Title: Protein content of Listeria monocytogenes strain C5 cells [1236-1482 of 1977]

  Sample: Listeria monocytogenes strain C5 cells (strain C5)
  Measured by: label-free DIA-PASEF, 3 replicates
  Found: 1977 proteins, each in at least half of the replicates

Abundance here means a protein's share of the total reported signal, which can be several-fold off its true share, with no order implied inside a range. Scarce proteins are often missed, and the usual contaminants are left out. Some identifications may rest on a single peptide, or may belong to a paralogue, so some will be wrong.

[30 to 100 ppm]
  actA (Actin assembly-inducing protein) [P33379]
  ade (Adenine deaminase) [Q8Y6E5]
  aguA2 (Putative agmatine deiminase 2) [Q8YAS3]
  alr (Alanine racemase) [P0DJL8]
  argH (Argininosuccinate lyase) [Q8Y5H1]
  atpB (ATP synthase subunit a) [Q8Y4B6]
  betL (Glycine betaine transporter BetL) [Q7AP57]
  cdsA (Phosphatidate cytidylyltransferase) [Q8Y7G5]
  cheY (Chemotaxis protein CheY) [P0A4H5]
  coaE (Dephospho-CoA kinase) [Q8Y6W8]
  coaX (Type III pantothenate kinase) [Q8YAC5]
  cydA (CydA protein) [Q927C3]
  dnaC (Replicative DNA helicase) [Q92FQ6]
  dnaE (DNA polymerase III subunit alpha) [Q8Y6V7]
  ecfT (Energy-coupling factor transporter transmembrane protein EcfT) [Q8Y456]
  fbp (Fructose-1,6-bisphosphatase class 3) [Q8Y8R5]
  fni (Isopentenyl-diphosphate delta-isomerase) [Q8Y7A5]
  fsa_like (DHA Aldolase) [Q8Y990]
  gltC (Transcription activator of glutamate synthase operon GltC) [Q8Y6F2]
  hflX (GTPase HflX) [Q8Y7I2]
  hisB (Imidazoleglycerol-phosphate dehydratase) [Q8Y9G2]
  hly (Listeriolysin O) [P13128]
  htpX (Protease HtpX homolog) [Q8Y8E1]
  ilvB (Acetolactate synthase) [Q8Y5S1]
  ilvD (Dihydroxy-acid dehydratase) [Q8Y5S2]
  ispF (2-C-methyl-D-erythritol 2,4-cyclodiphosphate synthase) [Q8YAB4]
  leuA (2-isopropylmalate synthase) [Q8Y5R9]
  lmo0011 (diphosphomevalonate decarboxylase) [Q8YAV2]
  lmo0030 (Lmo0030 protein) [Q8YAT3]
  lmo0031 (Transcriptional regulator LacI family) [Q8YAT2]
  lmo0050 (Lmo0050 protein) [Q8YAR5]
  lmo0075 (Lmo0075 protein) [Q8YAP2]
  lmo0123 (Lmo0123 protein) [Q8YAK1]
  lmo0129 (Lmo0129 protein) [Q8YAJ6]
  lmo0131 (Lmo0131 protein) [Q8YAJ4]
  lmo0133 (Lmo0133 protein) [Q8YAJ2]
  lmo0138 (Lmo0138 protein) [Q8YAI8]
  lmo0181 (Lmo0181 protein) [Q8YAE9]
  lmo0195 (Lmo0195 protein) [Q8YAD6]
  lmo0212 (Lmo0212 protein) [Q8YAD2]
  lmo0227 (tRNA-dihydrouridine synthase) [Q8YAB9]
  lmo0229 (Transcriptional regulator CtsR) [Q7AP89]
  lmo0230 (Lmo0230 protein) [Q8YAB7]
  lmo0286 (Lmo0286 protein) [Q8YA73]
  lmo0289 (Lmo0289 protein) [Q8YA70]
  lmo0290 (Lmo0290 protein) [Q8YA69]
  lmo0311 (Lmo0311 protein) [Q8YA51]
  lmo0325 (Lmo0325 protein) [Q8YA39]
  lmo0372 (Lmo0372 protein) [Q8Y9Z5]
  lmo0382 (Lmo0382 protein) [Q8Y9Y5]
  lmo0397 (Lmo0397 protein) [Q8Y9X1]
  lmo0398 (Lmo0398 protein) [Q8Y9X0]
  lmo0411 (Lmo0411 protein) [Q8Y9V9]
  lmo0420 (Lmo0420 protein) [Q8Y9V0]
  lmo0437 (Lmo0437 protein) [Q8Y9T6]
  lmo0453 (Lmo0453 protein) [Q8Y9S0]
  lmo0454 (Lmo0454 protein) [Q8Y9R9]
  lmo0457 (Lmo0457 protein) [Q8Y9R6]
  lmo0458 (Lmo0458 protein) [Q8Y9R5]
  lmo0459 (Lmo0459 protein) [Q8Y9R4]
  lmo0480 (Lmo0480 protein) [Q8Y9P4]
  lmo0493 (Lmo0493 protein) [Q8Y9N2]
  lmo0516 (Lmo0516 protein) [Q8Y9L1]
  lmo0520 (Lmo0520 protein) [Q8Y9K7]
  lmo0522 (Lmo0522 protein) [Q8Y9K5]
  lmo0524 (Lmo0524 protein) [Q8Y9K3]
  lmo0547 (Lmo0547 protein) [Q8Y9I1]
  lmo0555 (Lmo0555 protein) [Q8Y9H3]
  lmo0588 (Deoxyribodipyrimidine photo-lyase) [Q8Y9E2]
  lmo0602 (Lmo0602 protein) [Q8Y9D0]
  lmo0608 (Lmo0608 protein) [Q8Y9C4]
  lmo0610 (Lmo0610 protein) [Q8Y9C2]
  lmo0612 (Lmo0612 protein) [Q8Y9C0]
  lmo0616 (C-terminal domain similar to glycerophosphoryl diester phosphodiesterase) [Q8Y9B6]
  lmo0618 (mitogen-activated protein kinase kinase) [Q8Y9B4]
  lmo0620 (Lmo0620 protein) [Q8Y9B2]
  lmo0628 (Lmo0628 protein) [Q8Y9A4]
  lmo0642 (Lmo0642 protein) [Q8Y991]
  lmo0644 (Lmo0644 protein) [Q8Y989]
  lmo0667 (Lmo0667 protein) [Q8Y966]
  lmo0670 (Lmo0670 protein) [Q8Y963]
  lmo0675 (Lmo0675 protein) [Q8Y959]
  lmo0702 (Lmo0702 protein) [Q8Y939]
  lmo0707 (Flagellar hook-associated protein 2) [Q8Y934]
  lmo0720 (Lmo0720 protein) [Q8Y922]
  lmo0721 (Putative fibronectin-binding protein) [Q8Y921]
  lmo0731 (Lmo0731 protein) [Q8Y911]
  lmo0759 (Lmo0759 protein) [Q8Y8Y3]
  lmo0775 (Lmo0775 protein) [Q8Y8W7]
  lmo0778 (Lmo0778 protein) [Q8Y8W4]
  lmo0797 (Lmo0797 protein) [Q8Y8U5]
  lmo0799 (Blue-light photoreceptor) [P58724]
  lmo0802 (Lmo0802 protein) [Q8Y8U1]
  lmo0826 (Lmo0826 protein) [Q8Y8R8]
  lmo0842 (Putative peptidoglycan bound protein (LPXTG motif)) [Q8Y8Q4]
  lmo0851 (Lmo0851 protein) [Q8Y8P5]
  lmo0852 (Lmo0852 protein) [Q8Y8P4]
  lmo0859 (Lmo0859 protein) [Q8Y8N7]
  lmo0905 (Lmo0905 protein) [Q8Y8J6]
  lmo0908 (Lmo0908 protein) [Q8Y8J3]
  lmo0909 (Lmo0909 protein) [Q8Y8J2]
  lmo0935 (Putative tRNA (cytidine(34)-2'-O)-methyltransferase) [Q8Y8G9]
  lmo0954 (Lmo0954 protein) [Q8Y8F0]
  lmo0958 (Lmo0958 protein) [Q8Y8E6]
  lmo0960 (Lmo0960 protein) [Q8Y8E4]
  lmo0969 (Pseudouridine synthase) [Q8Y8D6]
  lmo0996 (Methylated-DNA--protein-cysteine methyltransferase) [Q8Y8B2]
  lmo1019 (Lmo1019 protein) [Q8Y895]
  lmo1020 (Lmo1020 protein) [Q8Y894]
  lmo1021 (Sensor histidine kinase) [Q8Y893]
  lmo1025 (Lmo1025 protein) [Q8Y890]
  lmo1036 (Lmo1036 protein) [Q8Y881]
  lmo1038 (Lmo1038 protein) [Q8Y879]
  lmo1041 (Lmo1041 protein) [Q8Y876]
  lmo1050 (Lmo1050 protein) [Q8Y867]
  lmo1064 (Lmo1064 protein) [Q8Y854]
  lmo1069 (Lmo1069 protein) [Q8Y849]
  lmo1081 (Glucose-1-phosphate thymidylyltransferase) [Q8Y837]
  lmo1121 (Lmo1121 protein) [Q8Y7Z8]
  lmo1123 (Lmo1123 protein) [Q8Y7Z6]
  lmo1127 (Lmo1127 protein) [Q8Y7Z2]
  lmo1140 (Lmo1140 protein) [Q8Y7X9]
  lmo1173 (histidine kinase) [Q8Y7U7]
  lmo1180 (Lmo1180 protein) [Q92CM7]
  lmo1193 (Lmo1193 protein) [Q8Y7S8]
  lmo1209 (Corrinoid adenosyltransferase) [Q8Y7R2]
  lmo1217 (Lmo1217 protein) [Q8Y7Q5]
  lmo1218 (Lmo1218 protein) [Q8Y7Q4]
  lmo1220 (Lmo1220 protein) [Q92CI8]
  lmo1225 (Lmo1225 protein) [Q8Y7P8]
  lmo1251 (Lmo1251 protein) [Q8Y7M3]
  lmo1258 (Lmo1258 protein) [Q8Y7L7]
  lmo1266 (Lmo1266 protein) [Q8Y7L1]
  lmo1271 (Signal peptidase I) [Q8Y7K6]
  lmo1337 (Lmo1337 protein) [Q8Y7E6]
  lmo1338 (Lmo1338 protein) [Q8Y7E5]
  lmo1353 (Lmo1353 protein) [Q8Y7D0]
  lmo1358 (Lmo1358 protein) [Q92BZ6]
  lmo1387 (Lmo1387 protein) [Q8Y7A2]
  lmo1394 (Lmo1394 protein) [Q8Y796]
  lmo1396 (CDP-diacylglycerol--glycerol-3-phosphate 3-phosphatidyltransferase) [Q8Y794]
  lmo1485 (Lmo1485 protein) [Q8Y737]
  lmo1502 (Putative pre-16S rRNA nuclease) [Q8Y723]
  lmo1507 (Lmo1507 protein) [Q8Y719]
  lmo1511 (Lmo1511 protein) [Q8Y715]
  lmo1513 (cysteine desulfurase) [Q8Y713]
  lmo1585 (Lmo1585 protein) [Q8Y6U6]
  lmo1595 (Lmo1595 protein) [Q8Y6T7]
  lmo1606 (Lmo1606 protein) [Q8Y6S7]
  lmo1638 (Lmo1638 protein) [Q8Y6P6]
  lmo1645 (Nuclease SbcCD subunit C) [Q8Y6N9]
  lmo1662 (Lmo1662 protein) [Q8Y6M2]
  lmo1671 (Lmo1671 protein) [Q8Y6L3]
  lmo1697 (Lmo1697 protein) [Q8Y6I7]
  lmo1707 (UPF0435 protein lmo1707) [Q8Y6H7]
  lmo1728 (Lmo1728 protein) [Q8Y6F9]
  lmo1748 (Lmo1748 protein) [Q8Y6D9]
  lmo1811 (ATP-dependent DNA helicase RecG) [Q8Y686]
  lmo1813 (L-serine deaminase) [Q8Y684]
  lmo1857 (UPF0346 protein lmo1857) [Q8Y643]
  lmo1861 (Lmo1861 protein) [Q8Y639]
  lmo1873 (Dihydrofolate reductase) [Q8Y627]
  lmo1880 (Lmo1880 protein) [Q8Y622]
  lmo1914 (Lmo1914 protein) [Q8Y5Y9]
  lmo1932 (Lmo1932 protein) [Q8Y5X2]
  lmo1992 (Alpha-acetolactate decarboxylase) [Q8Y5R4]
  lmo1999 (Lmo1999 protein) [Q8Y5Q7]
  lmo2001 (Lmo2001 protein) [Q8Y5Q5]
  lmo2003 (Lmo2003 protein) [Q8Y5Q3]
  lmo2004 (Lmo2004 protein) [Q8Y5Q2]
  lmo2031 (Pyridoxal phosphate homeostasis protein) [Q8Y5M6]
  lmo2050 (UvrABC system protein A) [Q8Y5K9]
  lmo2055 (Lmo2055 protein) [Q8Y5K5]
  lmo2056 (Lmo2056 protein) [Q8Y5K4]
  lmo2076 ([Ribosomal protein bS18]-alanine N-acetyltransferase) [Q8Y5I6]
  lmo2094 (Lmo2094 protein) [Q8Y5G9]
  lmo2109 (Lmo2109 protein) [Q8Y5F5]
  lmo2112 (Lmo2112 protein) [Q8Y5F2]
  lmo2125 (Maltodextrin-binding protein) [Q929P4]
  lmo2159 (Lmo2159 protein) [Q8Y5A9]
  lmo2172 (Lmo2172 protein) [Q8Y597]
  lmo2175 (Lmo2175 protein) [Q8Y594]
  lmo2215 (Lmo2215 protein) [Q8Y561]
  lmo2222 (Lmo2222 protein) [Q8Y554]
  lmo2230 (Lmo2230 protein) [Q8Y546]
  lmo2233 (Lmo2233 protein) [Q8Y543]
  lmo2244 (Pseudouridine synthase) [Q8Y532]
  lmo2245 (Lmo2245 protein) [Q8Y531]
  lmo2249 (Lmo2249 protein) [Q8Y528]
  lmo2287 (Putative tape-measure) [Q8Y4Z2]
  lmo2355 (Lmo2355 protein) [Q8Y4S7]
  lmo2366 (Lmo2366 protein) [Q928R7]
  lmo2368 (Lmo2368 protein) [Q8Y4R6]
  lmo2373 (Lmo2373 protein) [Q8Y4R1]
  lmo2385 (Lmo2385 protein) [Q8Y4Q0]
  lmo2400 (Lmo2400 protein) [Q8Y4N5]
  lmo2418 (Lmo2418 protein) [Q8Y4L9]
  lmo2432 (Lmo2432 protein) [Q8Y4K6]
  lmo2465 (Lmo2465 protein) [Q8Y4H6]
  lmo2502 (Lmo2502 protein) [Q8Y4E4]
  lmo2504 (Lmo2504 protein) [Q8Y4E2]
  lmo2508 (Lmo2508 protein) [Q8Y4D9]
  lmo2517 (Lmo2517 protein) [Q8Y4D3]
  lmo2554 (Lmo2554 protein) [Q8Y4A0]
  lmo2562 (Lmo2562 protein) [Q927T1]
  lmo2565 (Lmo2565 protein) [Q8Y490]
  lmo2585 (Lmo2585 protein) [Q8Y470]
  lmo2602 (Lmo2602 protein) [Q8Y453]
  lmo2643 (Lmo2643 protein) [Q8Y431]
  lmo2647 (Lmo2647 protein) [Q8Y428]
  lmo2651 (Lmo2651 protein) [Q8Y424]
  lmo2723 (Lmo2723 protein) [Q8Y3V8]
  lmo2724 (Lmo2724 protein) [Q8Y3V7]
  lmo2727 (Lmo2727 protein) [Q8Y3V4]
  lmo2730 (Lmo2730 protein) [Q8Y3V1]
  lmo2732 (Lmo2732 protein) [Q8Y3U9]
  lmo2748 (Lmo2748 protein) [Q8Y3T3]
  lmo2757 (DNA helicase RecQ) [Q8Y3S4]
  lmo2832 (Lmo2832 protein) [Q8Y3K3]
  lmo2836 (Lmo2836 protein) [Q8Y3J9]
  lmo2837 (Lmo2837 protein) [Q8Y3J8]
  lmo2842 (Catabolite control protein A) [Q8Y3J3]
  mcsB (Protein-arginine kinase) [Q48759]
  menE (2-succinylbenzoate--CoA ligase) [P58730]
  metN1 (Methionine import ATP-binding protein MetN 1) [Q8YA75]
  metN2 (Methionine import ATP-binding protein MetN 2) [Q8Y4L8]
  miaA (tRNA dimethylallyltransferase) [Q8Y7I3]
  moaC (Cyclic pyranopterin monophosphate synthase) [Q8Y871]
  nadA (Quinolinate synthase) [Q8Y5N2]
  nanE (Putative N-acetylmannosamine-6-phosphate 2-epimerase) [Q8Y3N4]
  prmA (Ribosomal protein L11 methyltransferase) [P0DJO9]
  purE (N5-carboxyaminoimidazole ribonucleotide mutase) [Q8Y6B6]
  pyrF (Orotidine 5'-phosphate decarboxylase) [P58641]
  queG (Epoxyqueuosine reductase) [Q8Y8H0]
  recD2 (ATP-dependent RecD2 DNA helicase) [Q8Y717]
  recS (RecS protein) [Q8Y5W3]
  recX (Regulatory protein RecX) [Q8Y6J1]
  rpmH (Large ribosomal subunit protein bL34) [P66248]
  rsmI (Ribosomal RNA small subunit methyltransferase I) [Q8YAF9]
  ruvA (Holliday junction branch migration complex subunit RuvA) [Q8Y6Z7]
  ruvB (Holliday junction branch migration complex subunit RuvB) [Q8Y6Z8]
  sbcD (Nuclease SbcCD subunit D) [Q8Y6N8]
  ssb2 (Single-stranded DNA-binding protein 2) [Q8Y4X1]
  trmR (tRNA 5-hydroxyuridine methyltransferase) [Q8Y726]
  trpB (Tryptophan synthase beta chain) [Q8Y6Q6]
  ung1 (Uracil-DNA glycosylase 1) [Q8Y9X7]
  whiA (Probable cell division protein WhiA) [Q8Y4H0]